**Lipid species in human acute myeloid leukemia cell lines**

Acute myeloid leukemia cell lines were grown in suspension without treatment. Lipids were extracted from washed cell pellets with isopropanol and measured by reversed-phase chromatography with targeted mass spectrometry in positive ion mode, covering phosphatidylcholines, sphingomyelins, lysophospholipids, glycerides and cholesteryl esters. Each sample is a different cell line.

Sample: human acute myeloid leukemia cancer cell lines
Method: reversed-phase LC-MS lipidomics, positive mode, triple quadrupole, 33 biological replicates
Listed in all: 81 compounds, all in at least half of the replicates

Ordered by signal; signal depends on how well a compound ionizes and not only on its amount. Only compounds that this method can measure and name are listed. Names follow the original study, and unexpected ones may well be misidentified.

PC 34:1; PC 32:1; SM 34:1;O2; PC 36:2; PC 34:2; SM 40:1;O2; PC 36:1; PC 36:4; PC 38:5; SM with a 22:1 acyl chain: seen in 30 of 33; PC 38:4; PC 32:0; PC 36:3; SM with a 24:1 acyl chain; PC 38:6; TG 52:2; PC 38:2; TG 54:2; TG 54:3; SM with a 24:0 acyl chain: seen in 29 of 33.
SM 34:2;O2; PC 32:2; TG 50:1; TG 52:1; TG 52:3; TG 50:2; TG 56:8: seen in 29 of 33; TG 54:4: seen in 32 of 33; TG 56:6: seen in 30 of 33; TG 54:6; TG 56:7: seen in 31 of 33; TG 56:5: seen in 32 of 33; TG 54:5: seen in 31 of 33; TG 58:7; SM with a 14:0 acyl chain; LPC 20:3: seen in 27 of 33; TG 58:6; TG 58:8: seen in 31 of 33; TG 56:4: seen in 30 of 33; LPC 18:0.
LPC 16:0; TG 52:4: seen in 30 of 33; TG 48:1; TG 54:7: seen in 32 of 33; TG 56:3; TG 48:2; PC 34:3: seen in 28 of 33; PC 40:6: seen in 30 of 33; TG 50:3: seen in 32 of 33; PC 34:4: seen in 30 of 33; TG 52:5: seen in 29 of 33; SM with a 18:0 acyl chain: seen in 32 of 33; TG 54:1: seen in 28 of 33; DG 34:2; LPC 20:4: seen in 31 of 33; SM with a 18:1 acyl chain; LPE 18:0: seen in 31 of 33; TG 46:1: seen in 29 of 33; TG 56:2: seen in 29 of 33; LPE 22:6: seen in 30 of 33.
TG 50:0: seen in 29 of 33; TG 48:0: seen in 30 of 33; CE 18:1: seen in 29 of 33; LPC 18:1; DG 36:1: seen in 32 of 33; DG 34:1; TG 46:2: seen in 21 of 33; TG 46:0: seen in 21 of 33; SM with a 18:2 acyl chain: seen in 25 of 33; CE 20:4: seen in 32 of 33; LPE 18:1: seen in 30 of 33; TG 48:3: seen in 28 of 33; CE 18:2: seen in 31 of 33; CE 22:6: seen in 18 of 33; DG 36:2: seen in 25 of 33; LPE 16:0: seen in 29 of 33; CE 16:1: seen in 26 of 33; LPE 20:4: seen in 25 of 33; LPC 16:1: seen in 28 of 33; CE 16:0: seen in 29 of 33.
CE 20:3: seen in 25 of 33.

Phosphatidylcholines with 32 to 36 carbons and one or two double bonds, mainly PC 34:1 and PC 32:1, give the strongest signals, together with sphingomyelins such as SM 34:1;O2. These lipids are the main components of cell membranes. Triglycerides from lipid droplets appear at lower levels, and cholesteryl esters are among the weakest species.